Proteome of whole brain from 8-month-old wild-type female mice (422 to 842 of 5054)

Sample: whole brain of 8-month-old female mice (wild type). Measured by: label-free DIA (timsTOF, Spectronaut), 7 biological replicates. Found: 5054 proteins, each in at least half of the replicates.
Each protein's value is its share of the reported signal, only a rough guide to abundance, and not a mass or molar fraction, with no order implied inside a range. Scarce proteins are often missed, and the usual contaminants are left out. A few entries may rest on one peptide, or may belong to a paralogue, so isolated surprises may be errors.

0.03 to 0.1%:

| symbol | accession | name |
| --- | --- | --- |
| Aak1 | Q3UHJ0 | AP2-associated protein kinase 1 |
| Aars1 | Q8BGQ7 | Alanine--tRNA ligase, cytoplasmic |
| Akr1a1 | Q9JII6 | Aldo-keto reductase family 1 member A1 |
| Aldh1a1 | P24549 | Aldehyde dehydrogenase 1A1 |
| Ank1 | A0A0R4J1N7 | Ankyrin-1 |
| Anp32a | O35381 | Acidic leucine-rich nuclear phosphoprotein 32 family member A |
| Ap1b1 | O35643 | AP-1 complex subunit beta-1 |
| Ap3b2 | Q9JME5 | AP-3 complex subunit beta-2 |
| Apoe | P08226 | Apolipoprotein E |
| Atp2b3 | Q0VF55 | Calcium-transporting ATPase |
| Atp5pf | P97450 | ATP synthase peripheral stalk subunit F6, mitochondrial |
| Auh | Q9JLZ3 | Methylglutaconyl-CoA hydratase, mitochondrial |
| Baiap2 | Q8BKX1 | BAR/IMD domain-containing adapter protein 2 |
| Bdh1 | Q80XN0 | D-beta-hydroxybutyrate dehydrogenase, mitochondrial |
| Cacna2d1 | O08532 | Voltage-dependent calcium channel subunit alpha-2/delta-1 |
| Cadm2 | Q8BLQ9 | Cell adhesion molecule 2 |
| Cadm3 | Q99N28 | Cell adhesion molecule 3 |
| Camkv | Q3UHL1 | CaM kinase-like vesicle-associated protein |
| Canx | P35564 | Calnexin |
| Capzb | P47757 | F-actin-capping protein subunit beta |
| Cct4 | P80315 | T-complex protein 1 subunit delta |
| Cct6a | P80317 | T-complex protein 1 subunit zeta |
| Cct7 | P80313 | T-complex protein 1 subunit eta |
| Cd47 | A0A2R8VK70 | Integrin-associated protein |
| Ckap5 | A0A0R4J0K2 | Cytoskeleton-associated protein 5 |
| Cltb | Q6IRU5 | Clathrin light chain B |
| Cndp2 | Q9D1A2 | Cytosolic non-specific dipeptidase |
| Cpne6 | Q9Z140 | Copine-6 |
| Csrp1 | P97315 | Cysteine and glycine-rich protein 1 |
| Ctbp1 | O88712 | C-terminal-binding protein 1 |
| Cyb5b | Q9CQX2 | Cytochrome b5 type B |
| Cyfip1 | Q7TMB8 | Cytoplasmic FMR1-interacting protein 1 |
| Dbn1 | Q9QXS6 | Drebrin |
| Dclk1 | Q9JLM8 | Serine/threonine-protein kinase DCLK1 |
| Ddb1 | Q3U1J4 | DNA damage-binding protein 1 |
| Ddx1 | Q91VR5 | ATP-dependent RNA helicase DDX1 |
| Ddx39b | Q9Z1N5 | Spliceosome RNA helicase Ddx39b |
| Dglucy | Q8BH86 | D-glutamate cyclase, mitochondrial |
| Dnajc6 | Q80TZ3 | Auxilin |
| Dnm3 | Q8BZ98 | Dynamin-3 |
| Dpp6 | Q80VM5 | Dipeptidyl aminopeptidase-like protein 6 |
| Dpysl3 | Q62188 | Dihydropyrimidinase-related protein 3 |
| Dst | S4R1P5 | Dystonin |
| Eif4a2 | P10630 | Eukaryotic initiation factor 4A-II |
| Fth1 | P09528 | Ferritin heavy chain |
| Ganab | Q8BHN3 | Neutral alpha-glucosidase AB |
| Glod4 | Q9CPV4 | Glyoxalase domain-containing protein 4 |
| Gltp | Q9JL62 | Glycolipid transfer protein |
| Gnai1 | B2RSH2 | Guanine nucleotide-binding protein G(i) subunit alpha-1 |
| Gnas | P63094 | Guanine nucleotide-binding protein G(s) subunit alpha isoforms short |
| Gng2 | P63213 | Guanine nucleotide-binding protein G(I)/G(S)/G(O) subunit gamma-2 |
| Gpd1 | P13707 | Glycerol-3-phosphate dehydrogenase [NAD(+)], cytoplasmic |
| Gphn | Q8BUV3 | Gephyrin |
| Gstm5 | P48774 | Glutathione S-transferase Mu 5 |
| H1-4 | P43274 | Histone H1.4 |
| Hapln1 | Q9QUP5 | Hyaluronan and proteoglycan link protein 1 |
| Hnrnpd | Q60668 | Heterogeneous nuclear ribonucleoprotein D0 |
| Homer1 | Q9Z2Y3 | Homer protein homolog 1 |
| Hras | Q61411 | GTPase HRas |
| Hspa2 | P17156 | Heat shock-related 70 kDa protein 2 |
| Icam5 | Q60625 | Intercellular adhesion molecule 5 |
| Impa1 | Q924B0 | Inositol-1-monophosphatase |
| Iqsec1 | A0A1D5RM83 | IQ motif and SEC7 domain-containing protein 1 |
| Kif5c | P28738 | Kinesin heavy chain isoform 5C |
| L1cam | Q6PGJ3 | L1 cell adhesion molecule |
| Lamb2 | Q61292 | Laminin subunit beta-2 |
| Lap3 | Q9CPY7 | Cytosol aminopeptidase |
| Letm1 | Q9Z2I0 | Mitochondrial proton/calcium exchanger protein |
| Lgi1 | Q9JIA1 | Leucine-rich glioma-inactivated protein 1 |
| Lmnb2 | P21619 | Lamin-B2 |
| Lrpprc | Q6PB66 | Leucine-rich PPR motif-containing protein, mitochondrial |
| Map4 | P27546 | Microtubule-associated protein 4 |
| Mpp2 | Q9WV34 | MAGUK p55 subfamily member 2 |
| Mtatp8 | P03930 | ATP synthase F(0) complex subunit 8 |
| Mtch2 | Q791V5 | Mitochondrial carrier homolog 2 |
| Myh9 | Q8VDD5 | Myosin-9 |
| Napa | Q9DB05 | Alpha-soluble NSF attachment protein |
| Ncl | P09405 | Nucleolin |
| Ndufa12 | Q7TMF3 | NADH dehydrogenase [ubiquinone] 1 alpha subcomplex subunit 12 |
| Ndufa2 | Q9CQ75 | NADH dehydrogenase [ubiquinone] 1 alpha subcomplex subunit 2 |
| Ndufa9 | Q9DC69 | NADH dehydrogenase [ubiquinone] 1 alpha subcomplex subunit 9, mitochondrial |
| Negr1 | Q80Z24 | Neuronal growth regulator 1 |
| Opcml | Q6DFY2 | Opioid-binding protein/cell adhesion molecule-like |
| P4hb | P09103 | Protein disulfide-isomerase |
| Pak1 | G5E884 | Non-specific serine/threonine protein kinase |
| Palm | Q9Z0P4 | Paralemmin-1 |
| Pals2 | Q9JLB0 | Protein PALS2 |
| Pcbp1 | P60335 | Poly(rC)-binding protein 1 |
| Pcbp2 | Q61990 | Poly(rC)-binding protein 2 |
| Pdcd6ip | Q9WU78 | Programmed cell death 6-interacting protein |
| Pdxk | Q8K183 | Pyridoxal kinase |
| Pfn2 | Q9JJV2 | Profilin-2 |
| Pgm1 | Q9D0F9 | Phosphoglucomutase-1 |
| Pgrmc1 | O55022 | Membrane-associated progesterone receptor component 1 |
| Phf24 | Q80TL4 | PHD finger protein 24 |
| Phyhipl | Q8BGT8 | Phytanoyl-CoA hydroxylase-interacting protein-like |
| Pi4ka | E9Q3L2 | Phosphatidylinositol 4-kinase alpha |
| Picalm | Q7M6Y3 | Phosphatidylinositol-binding clathrin assembly protein |
| Ppa1 | Q9D819 | Inorganic pyrophosphatase |
| Ppp2r2a | Q6P1F6 | Serine/threonine-protein phosphatase 2A 55 kDa regulatory subunit B alpha isoform |
| Prkacb | P68181 | cAMP-dependent protein kinase catalytic subunit beta |
| Psat1 | Q99K85 | Phosphoserine aminotransferase |
| Ptpa | P58389 | Serine/threonine-protein phosphatase 2A activator |
| Pzp | Q61838 | Pregnancy zone protein |
| Rab3c | P62823 | Ras-related protein Rab-3C |
| Rdx | P26043 | Radixin |
| Rock2 | P70336 | Rho-associated protein kinase 2 |
| Rph3a | P47708 | Rabphilin-3A |
| Rpl4 | Q9D8E6 | Large ribosomal subunit protein uL4 |
| Rps9 | Q6ZWN5 | Small ribosomal subunit protein uS4 |
| Rtn3 | Q9ES97 | Reticulon-3 |
| Ryr2 | E9Q401 | Ryanodine receptor 2 |
| Samm50 | Q8BGH2 | Sorting and assembly machinery component 50 homolog |
| Sars1 | P26638 | Serine--tRNA ligase, cytoplasmic |
| Scg2 | Q03517 | Secretogranin-2 |
| Sgip1 | Q8VD37 | SH3-containing GRB2-like protein 3-interacting protein 1 |
| Sh3glb2 | A2AWI7 | Endophilin-B2 |
| Slc1a3 | P56564 | Excitatory amino acid transporter 1 |
| Slc1a6 | O35544 | Excitatory amino acid transporter 4 |
| Slc8a2 | Q8K596 | Sodium/calcium exchanger 2 |
| Snap47 | Q8R570 | Synaptosomal-associated protein 47 |
| Srsf1 | Q6PDM2 | Serine/arginine-rich splicing factor 1 |
| Stmn1 | P54227 | Stathmin |
| Suclg1 | Q9WUM5 | Succinate--CoA ligase [ADP/GDP-forming] subunit alpha, mitochondrial |
| Syngr1 | O55100 | Synaptogyrin-1 |
| Syngr3 | Q8R191 | Synaptogyrin-3 |
| Tom1l2 | Q5SRX1 | TOM1-like protein 2 |
| Txn | P10639 | Thioredoxin |
| Usp9x | P70398 | Ubiquitin carboxyl-terminal hydrolase 9X |
| Vcl | Q64727 | Vinculin |

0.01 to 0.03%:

| gene | accession | protein name |
| --- | --- | --- |
| Abi2 | P62484 | Abl interactor 2 |
| Abr | A0A571BG95 | Active breakpoint cluster region-related protein |
| Acaa2 | Q8BWT1 | 3-ketoacyl-CoA thiolase, mitochondrial |
| Acad9 | Q8JZN5 | Complex I assembly factor ACAD9, mitochondrial |
| Acadl | P51174 | Long-chain specific acyl-CoA dehydrogenase, mitochondrial |
| Acadvl | P50544 | Very long-chain specific acyl-CoA dehydrogenase, mitochondrial |
| Aco1 | P28271 | Cytoplasmic aconitate hydratase |
| Acp1 | Q9D358 | Low molecular weight phosphotyrosine protein phosphatase |
| Acsbg1 | Q99PU5 | Long-chain-fatty-acid--CoA ligase ACSBG1 |
| Actn2 | Q9JI91 | Alpha-actinin-2 |
| Actr1a | P61164 | Alpha-centractin |
| Actr2 | P61161 | Actin-related protein 2 |
| Adam22 | Q9R1V6 | Disintegrin and metalloproteinase domain-containing protein 22 |
| Add3 | Q9QYB5 | Gamma-adducin |
| Agl | F8VPN4 | 4-alpha-glucanotransferase |
| Ahcy | P50247 | Adenosylhomocysteinase |
| Ak3 | Q9WTP7 | GTP:AMP phosphotransferase AK3, mitochondrial |
| Akr1b1 | P45376 | Aldo-keto reductase family 1 member B1 |
| Alcam | E9Q3Q6 | Activated leukocyte cell adhesion molecule |
| Aldh7a1 | Q9DBF1 | Alpha-aminoadipic semialdehyde dehydrogenase |
| Ap2s1 | P62743 | AP-2 complex subunit sigma |
| Ap3d1 | O54774 | AP-3 complex subunit delta-1 |
| Arhgap1 | A2AH25 | Rho GTPase-activating protein 1 |
| Arhgef2 | Q60875 | Rho guanine nucleotide exchange factor 2 |
| Arpc2 | Q9CVB6 | Actin-related protein 2/3 complex subunit 2 |
| Arpc5l | Q9D898 | Actin-related protein 2/3 complex subunit 5-like protein |
| Atic | Q9CWJ9 | Bifunctional purine biosynthesis protein ATIC |
| Atl1 | Q8BH66 | Atlastin-1 |
| Atp1b3 | P97370 | Sodium/potassium-transporting ATPase subunit beta-3 |
| Atp2a3 | Q64518 | Sarcoplasmic/endoplasmic reticulum calcium ATPase 3 |
| Atp2b4 | E9Q828 | Calcium-transporting ATPase |
| Atp5mg | Q9CPQ8 | ATP synthase F(0) complex subunit g, mitochondrial |
| Atp6v1f | Q9D1K2 | V-type proton ATPase subunit F |
| Atp8a1 | P70704 | Phospholipid-transporting ATPase IA |
| Atpif1 | E9PV44 | ATP synthase F1 subunit epsilon |
| Bcat1 | Q8CBC8 | Branched-chain-amino-acid aminotransferase |
| C1qbp | Q8R5L1 | Complement component 1 Q subcomponent-binding protein, mitochondrial |
| Ca14 | Q9WVT6 | Carbonic anhydrase 14 |
| Ca8 | P28651 | Carbonic anhydrase-related protein |
| Cadm1 | E0CY16 | Cell adhesion molecule 1 |
| Cadm4 | Q8R464 | Cell adhesion molecule 4 |
| Camk2d | A0A0G2JGS4 | Calcium/calmodulin-dependent protein kinase |
| Camk2g | Q923T9 | Calcium/calmodulin-dependent protein kinase type II subunit gamma |
| Cap1 | P40124 | Adenylyl cyclase-associated protein 1 |
| Capn2 | O08529 | Calpain-2 catalytic subunit |
| Cask | O70589 | Peripheral plasma membrane protein CASK |
| Caskin1 | Q6P9K8 | Caskin-1 |
| Cd81 | P35762 | CD81 antigen |
| Cdc42 | P60766 | Cell division control protein 42 homolog |
| Cisd1 | Q91WS0 | CDGSH iron-sulfur domain-containing protein 1 |
| Ckm | P07310 | Creatine kinase M-type |
| Clasp1 | A0A087WRE8 | CLIP-associating protein 1 |
| Clasp2 | Q8BRT1 | CLIP-associating protein 2 |
| Clip2 | Q9Z0H8 | CAP-Gly domain-containing linker protein 2 |
| Clu | Q06890 | Clusterin |
| Cmpk1 | Q9DBP5 | UMP-CMP kinase |
| Cnrip1 | Q5M8N0 | CB1 cannabinoid receptor-interacting protein 1 |
| Cntn2 | Q61330 | Contactin-2 |
| Cntnap2 | E9QNF7 | Contactin-associated protein-like 2 |
| Copa | Q8CIE6 | Coatomer subunit alpha |
| Coro1c | Q9WUM4 | Coronin-1C |
| Cotl1 | Q9CQI6 | Coactosin-like protein |
| Cpe | Q00493 | Carboxypeptidase E |
| Cplx2 | P84086 | Complexin-2 |
| Cpne5 | Q8JZW4 | Copine-5 |
| Cse1l | Q9ERK4 | Exportin-2 |
| Ctnna1 | P26231 | Catenin alpha-1 |
| Ctnna2 | Q61301 | Catenin alpha-2 |
| Ctnnb1 | Q02248 | Catenin beta-1 |
| Ctsb | P10605 | Cathepsin B |
| Cttn | Q60598 | Src substrate cortactin |
| Cul3 | Q9JLV5 | Cullin-3 |
| Cyfip2 | Q5SQX6 | Cytoplasmic FMR1-interacting protein 2 |
| Dars1 | Q922B2 | Aspartate--tRNA ligase, cytoplasmic |
| Ddx3x | Q62167 | ATP-dependent RNA helicase DDX3X |
| Dhx9 | E9QNN1 | RNA helicase |
| Dlg3 | Q52KF7 | Disks large homolog 3 |
| Dmtn | Q9WV69 | Dematin |
| Dnaja2 | Q9QYJ0 | DnaJ homolog subfamily A member 2 |
| Dstn | Q9R0P5 | Destrin |
| Dync1li1 | Q8R1Q8 | Cytoplasmic dynein 1 light intermediate chain 1 |
| Eea1 | Q8BL66 | Early endosome antigen 1 |
| Eef1b | O70251 | Elongation factor 1-beta |
| Eef1d | A0A0R4J1E2 | Elongation factor 1-delta |
| Ehd1 | Q9WVK4 | EH domain-containing protein 1 |
| Ehd3 | Q9QXY6 | EH domain-containing protein 3 |
| Eif3a | P23116 | Eukaryotic translation initiation factor 3 subunit A |
| Eif5a | P63242 | Eukaryotic translation initiation factor 5A-1 |
| Endod1 | Q8C522 | Endonuclease domain-containing 1 protein |
| Enpp6 | Q8BGN3 | Glycerophosphocholine cholinephosphodiesterase ENPP6 |
| Epb41l2 | O70318 | Band 4.1-like protein 2 |
| Epdr1 | Q99M71 | Mammalian ependymin-related protein 1 |
| Eprs1 | Q8CGC7 | Bifunctional glutamate/proline--tRNA ligase |
| Eps15l1 | Q60902 | Epidermal growth factor receptor substrate 15-like 1 |
| Etfa | Q99LC5 | Electron transfer flavoprotein subunit alpha, mitochondrial |
| Fabp3 | P11404 | Fatty acid-binding protein, heart |
| Fah | P35505 | Fumarylacetoacetase |
| Farsb | Q9WUA2 | Phenylalanine--tRNA ligase beta subunit |
| Flna | Q8BTM8 | Filamin-A |
| Flot1 | O08917 | Flotillin-1 |
| Fus | P56959 | RNA-binding protein FUS |
| G6pdx | Q00612 | Glucose-6-phosphate 1-dehydrogenase X |
| Gad2 | P48320 | Glutamate decarboxylase 2 |
| Gatd3 | Q9D172 | Glutamine amidotransferase-like class 1 domain-containing protein 3, mitochondrial |
| Get3 | O54984 | ATPase GET3 |
| Glrx3 | Q9CQM9 | Glutaredoxin-3 |
| Gmps | Q3THK7 | GMP synthase [glutamine-hydrolyzing] |
| Gna13 | P27601 | Guanine nucleotide-binding protein subunit alpha-13 |
| Gnaz | O70443 | Guanine nucleotide-binding protein G(z) subunit alpha |
| Gpd1l | Q3ULJ0 | Glycerol-3-phosphate dehydrogenase 1-like protein |
| Gpr158 | Q8C419 | Metabotropic glycine receptor |
| Grhpr | Q91Z53 | Glyoxylate reductase/hydroxypyruvate reductase |
| Gria2 | P23819 | Glutamate receptor 2 |
| Hdhd2 | Q3UGR5 | Haloacid dehalogenase-like hydrolase domain-containing protein 2 |
| Hnrnpa1 | P49312 | Heterogeneous nuclear ribonucleoprotein A1 |
| Hnrnpc | Q9Z204 | Heterogeneous nuclear ribonucleoproteins C1/C2 |
| Hnrnpf | Q9Z2X1 | Heterogeneous nuclear ribonucleoprotein F |
| Hnrnpm | Q9D0E1 | Heterogeneous nuclear ribonucleoprotein M |
| Hnrnpul2 | Q00PI9 | Heterogeneous nuclear ribonucleoprotein U-like protein 2 |
| Hp1bp3 | Q3TEA8 | Heterochromatin protein 1-binding protein 3 |
| Hpcal1 | P62748 | Hippocalcin-like protein 1 |
| Hprt1 | P00493 | Hypoxanthine-guanine phosphoribosyltransferase |
| Hspg2 | E9PZ16 | Basement membrane-specific heparan sulfate proteoglycan core protein |
| Hyou1 | Q9JKR6 | Hypoxia up-regulated protein 1 |
| Iars2 | Q8BIJ6 | Isoleucine--tRNA ligase, mitochondrial |
| Idh1 | O88844 | Isocitrate dehydrogenase [NADP] cytoplasmic |
| Idh2 | P54071 | Isocitrate dehydrogenase [NADP], mitochondrial |
| Inpp4a | F6V2U0 | Phosphatidylinositol-3,4-bisphosphate 4-phosphatase |
| Ipo5 | Q8BKC5 | Importin-5 |
| Kcna1 | P16388 | Potassium voltage-gated channel subfamily A member 1 |
| Kcnab2 | P62482 | Voltage-gated potassium channel subunit beta-2 |
| Kctd12 | Q6WVG3 | BTB/POZ domain-containing protein KCTD12 |
| Khsrp | Q3U0V1 | Far upstream element-binding protein 2 |
| Kif1a | A0A087WQE8 | Kinesin-like protein KIF1A |
| Kif2a | P28740 | Kinesin-like protein KIF2A |
| Klc1 | A0A5F8MPZ2 | Kinesin light chain |
| Lamc1 | F8VQJ3 | Laminin subunit gamma-1 |
| Lancl1 | O89112 | Glutathione S-transferase LANCL1 |
| Lasp1 | Q61792 | LIM and SH3 domain protein 1 |
| Lin7a | Q8JZS0 | Protein lin-7 homolog A |
| Lmnb1 | P14733 | Lamin-B1 |
| Lonp1 | Q8CGK3 | Lon protease homolog, mitochondrial |
| Lta4h | P24527 | Leukotriene A-4 hydrolase |
| Lxn | P70202 | Latexin |
| Madd | Q80U28 | MAP kinase-activating death domain protein |
| Maoa | Q64133 | Amine oxidase [flavin-containing] A |
| Map2k1 | P31938 | Dual specificity mitogen-activated protein kinase kinase 1 |
| Mapk3 | Q63844 | Mitogen-activated protein kinase 3 |
| Mapre2 | Q8R001 | Microtubule-associated protein RP/EB family member 2 |
| Me1 | P06801 | NADP-dependent malic enzyme |
| Mgll | O35678 | Monoglyceride lipase |
| Mthfd1 | Q922D8 | C-1-tetrahydrofolate synthase, cytoplasmic |
| Mthfd1l | Q3V3R1 | Monofunctional C1-tetrahydrofolate synthase, mitochondrial |
| Mtx2 | O88441 | Metaxin-2 |
| Myh14 | Q6URW6 | Myosin-14 |
| Myl6 | Q60605 | Myosin light polypeptide 6 |
| Myo18a | B2RRE2 | Myo18a protein |
| Myo1d | Q5SYD0 | Unconventional myosin-Id |
| Nap1l4 | Q78ZA7 | Nucleosome assembly protein 1-like 4 |
| Nars1 | Q8BP47 | Asparagine--tRNA ligase, cytoplasmic |
| Naxe | Q8K4Z3 | NAD(P)H-hydrate epimerase |
| Nbea | Q9EPN1 | Neurobeachin |
| Ncald | Q91X97 | Neurocalcin-delta |
| Ndrg3 | Q9QYF9 | Protein NDRG3 |
| Ndufa8 | Q9DCJ5 | NADH dehydrogenase [ubiquinone] 1 alpha subcomplex subunit 8 |
| Ndufb4 | Q9CQC7 | NADH dehydrogenase [ubiquinone] 1 beta subcomplex subunit 4 |
| Ndufb5 | Q9CQH3 | NADH dehydrogenase [ubiquinone] 1 beta subcomplex subunit 5, mitochondrial |
| Ndufb8 | Q9D6J5 | NADH dehydrogenase [ubiquinone] 1 beta subcomplex subunit 8, mitochondrial |
| Ndufb9 | Q9CQJ8 | NADH dehydrogenase [ubiquinone] 1 beta subcomplex subunit 9 |
| Ndufc2 | Q9CQ54 | NADH dehydrogenase [ubiquinone] 1 subunit C2 |
| Ndufs4 | Q9CXZ1 | NADH dehydrogenase [ubiquinone] iron-sulfur protein 4, mitochondrial |
| Ndufs6 | P52503 | NADH dehydrogenase [ubiquinone] iron-sulfur protein 6, mitochondrial |
| Ndufs7 | Q9DC70 | NADH dehydrogenase [ubiquinone] iron-sulfur protein 7, mitochondrial |
| Ndufs8 | Q8K3J1 | NADH dehydrogenase [ubiquinone] iron-sulfur protein 8, mitochondrial |
| Nherf1 | P70441 | Na(+)/H(+) exchange regulatory cofactor NHE-RF1 |
| Nipsnap2 | Q7TMG8 | Glioblastoma amplified sequence |
| Nnt | Q61941 | NAD(P) transhydrogenase, mitochondrial |
| Nrcam | A0A1W2P7Y9 | Neuronal cell adhesion molecule |
| Nsfl1c | Q9CZ44 | NSFL1 cofactor p47 |
| Nt5c | Q9JM14 | 5'(3')-deoxyribonucleotidase, cytosolic type |
| Oat | P29758 | Ornithine aminotransferase, mitochondrial |
| Ogt | Q8CGY8 | UDP-N-acetylglucosamine--peptide N-acetylglucosaminyltransferase 110 kDa subunit |
| Ola1 | Q9CZ30 | Obg-like ATPase 1 |
| Pabpc1 | P29341 | Polyadenylate-binding protein 1 |
| Pafah1b1 | P63005 | Platelet-activating factor acetylhydrolase IB subunit beta |
| Pak3 | Q61036 | Serine/threonine-protein kinase PAK 3 |
| Pcca | Q91ZA3 | Propionyl-CoA carboxylase alpha chain, mitochondrial |
| Pccb | Q99MN9 | Propionyl-CoA carboxylase beta chain, mitochondrial |
| Pcmt1 | P23506 | Protein-L-isoaspartate(D-aspartate) O-methyltransferase |
| Pde1b | Q01065 | Dual specificity calcium/calmodulin-dependent 3',5'-cyclic nucleotide phosphodiesterase 1B |
| Pde2a | A0A1B0GRJ9 | Phosphodiesterase |
| Pdhx | Q8BKZ9 | Pyruvate dehydrogenase protein X component, mitochondrial |
| Pdxp | P60487 | Chronophin |
| Pex5l | F8SLP9 | PEX5-related protein |
| Pgd | Q9DCD0 | 6-phosphogluconate dehydrogenase, decarboxylating |
| Pgm2l1 | Q8CAA7 | Glucose 1,6-bisphosphate synthase |
| Pgp | Q8CHP8 | Glycerol-3-phosphate phosphatase |
| Phyhip | Q8K0S0 | Phytanoyl-CoA hydroxylase-interacting protein |
| Pitpna | P53810 | Phosphatidylinositol transfer protein alpha isoform |
| Pitpnm1 | O35954 | Membrane-associated phosphatidylinositol transfer protein 1 |
| Pkp4 | Q68FH0 | Plakophilin-4 |
| Plpbp | Q9Z2Y8 | Pyridoxal phosphate homeostasis protein |
| Pls3 | Q99K51 | Plastin-3 |
| Plxna4 | Q80UG2 | Plexin-A4 |
| Ppfia3 | P60469 | Liprin-alpha-3 |
| Ppib | P24369 | Peptidyl-prolyl cis-trans isomerase B |
| Ppid | Q9CR16 | Peptidyl-prolyl cis-trans isomerase D |
| Ppme1 | Q8BVQ5 | Protein phosphatase methylesterase 1 |
| Ppp1cc | P63087 | Serine/threonine-protein phosphatase PP1-gamma catalytic subunit |
| Prkar2a | A0A0A6YX73 | cAMP-dependent protein kinase type II-alpha regulatory subunit |
| Prkar2b | P31324 | cAMP-dependent protein kinase type II-beta regulatory subunit |
| Prkca | Q4VA93 | Protein kinase C |
| Prkcb | P68404 | Protein kinase C beta type |
| Prxl2a | Q9CYH2 | Peroxiredoxin-like 2A |
| Psma7 | Q9Z2U0 | Proteasome subunit alpha type-7 |
| Psmc2 | P46471 | 26S proteasome regulatory subunit 7 |
| Psmc3 | O88685 | 26S proteasome regulatory subunit 6A |
| Psmd1 | Q3TXS7 | 26S proteasome non-ATPase regulatory subunit 1 |
| Psmd11 | Q8BG32 | 26S proteasome non-ATPase regulatory subunit 11 |
| Psmd2 | Q8VDM4 | 26S proteasome non-ATPase regulatory subunit 2 |
| Ptges3 | Q9R0Q7 | Prostaglandin E synthase 3 |
| Ptprd | Q64487 | Receptor-type tyrosine-protein phosphatase delta |
| Pura | P42669 | Transcriptional activator protein Pur-alpha |
| Rab14 | Q91V41 | Ras-related protein Rab-14 |
| Rab2b | P59279 | Ras-related protein Rab-2B |
| Rab5c | P35278 | Ras-related protein Rab-5C |
| Rabggta | Q9JHK4 | Geranylgeranyl transferase type-2 subunit alpha |
| Rack1 | P68040 | Small ribosomal subunit protein RACK1 |
| Rala | P63321 | Ras-related protein Ral-A |
| Rasal1 | Q9Z268 | RasGAP-activating-like protein 1 |
| Reep5 | G3X8R0 | Receptor expression-enhancing protein |
| Relch | E9QM90 | RAB11-binding protein RELCH |
| Rhoa | Q9QUI0 | Transforming protein RhoA |
| Rnh1 | Q91VI7 | Ribonuclease inhibitor |
| Rpl6 | P47911 | Large ribosomal subunit protein eL6 |
| Rpl7 | P14148 | Large ribosomal subunit protein uL30 |
| Rplp0 | P14869 | Large ribosomal subunit protein uL10 |
| Rplp2 | P99027 | Large ribosomal subunit protein P2 |
| Rpn1 | Q91YQ5 | Dolichyl-diphosphooligosaccharide--protein glycosyltransferase subunit 1 |
| Rps18 | P62270 | Small ribosomal subunit protein uS13 |
| Rps25 | P62852 | Small ribosomal subunit protein eS25 |
| Rps28 | P62858 | Small ribosomal subunit protein eS28 |
| Rps3 | P62908 | Small ribosomal subunit protein uS3 |
| Rps3a | P97351 | Small ribosomal subunit protein eS1 |
| Rps4x | P62702 | Small ribosomal subunit protein eS4 |
| Rtn1 | Q8K0T0 | Reticulon-1 |
| Sbf1 | Q6ZPE2 | Myotubularin-related protein 5 |
| Scamp5 | Q9JKD3 | Secretory carrier-associated membrane protein 5 |
| Sccpdh | Q8R127 | Saccharopine dehydrogenase-like oxidoreductase |
| Septin4 | P28661 | Septin-4 |
| Septin6 | Q9R1T4 | Septin-6 |
| Serpinb1a | Q9D154 | Leukocyte elastase inhibitor A |
| Sfpq | Q8VIJ6 | Splicing factor, proline- and glutamine-rich |
| Sfxn5 | Q925N0 | Sideroflexin-5 |
| Shank1 | D3YZU1 | SH3 and multiple ankyrin repeat domains protein 1 |
| Shank3 | Q4ACU6 | SH3 and multiple ankyrin repeat domains protein 3 |
| Sirpa | P97797 | Tyrosine-protein phosphatase non-receptor type substrate 1 |
| Skp1 | Q9WTX5 | S-phase kinase-associated protein 1 |
| Slc17a6 | Q8BLE7 | Vesicular glutamate transporter 2 |
| Slc2a1 | P17809 | Solute carrier family 2, facilitated glucose transporter member 1 |
| Slc2a3 | P32037 | Solute carrier family 2, facilitated glucose transporter member 3 |
| Snd1 | Q78PY7 | Staphylococcal nuclease domain-containing protein 1 |
| Spr | Q91XH5 | Sepiapterin reductase |
| Srsf3 | P84104 | Serine/arginine-rich splicing factor 3 |
| St13 | Q99L47 | Hsc70-interacting protein |
| Sv2b | Q8BG39 | Synaptic vesicle glycoprotein 2B |
| Syncrip | Q7TMK9 | Heterogeneous nuclear ribonucleoprotein Q |
| Synpo | Q8CC35 | Synaptopodin |
| Taldo1 | Q93092 | Transaldolase |
| Tardbp | Q921F2 | TAR DNA-binding protein 43 |
| Thop1 | Q8C1A5 | Thimet oligopeptidase |
| Tln1 | P26039 | Talin-1 |
| Tmod2 | Q9JKK7 | Tropomodulin-2 |
| Tpm1 | G5E8R0 | Tropomyosin alpha-1 chain |
| Tpp2 | Q64514 | Tripeptidyl-peptidase 2 |
| Tppp3 | Q9CRB6 | Tubulin polymerization-promoting protein family member 3 |
| Trim2 | Q9ESN6 | Tripartite motif-containing protein 2 |
| Trim28 | Q62318 | Transcription intermediary factor 1-beta |
| Tst | P52196 | Thiosulfate sulfurtransferase |
| Txnl1 | Q8CDN6 | Thioredoxin-like protein 1 |
| Ube2o | Q6ZPJ3 | (E3-independent) E2 ubiquitin-conjugating enzyme UBE2O |
| Ubr4 | A2AN08 | E3 ubiquitin-protein ligase UBR4 |
| Ugp2 | Q91ZJ5 | UTP--glucose-1-phosphate uridylyltransferase |
| Uqcrh | P99028 | Cytochrome b-c1 complex subunit 6, mitochondrial |
| Vamp2 | P63044 | Vesicle-associated membrane protein 2 |
| Vapa | Q9WV55 | Vesicle-associated membrane protein-associated protein A |
| Vars1 | Q9Z1Q9 | Valine--tRNA ligase |
| Vat1 | Q62465 | Synaptic vesicle membrane protein VAT-1 homolog |
| Vat1l | Q80TB8 | Synaptic vesicle membrane protein VAT-1 homolog-like |
| Wars1 | P32921 | Tryptophan--tRNA ligase, cytoplasmic |
| Yars1 | Q91WQ3 | Tyrosine--tRNA ligase, cytoplasmic |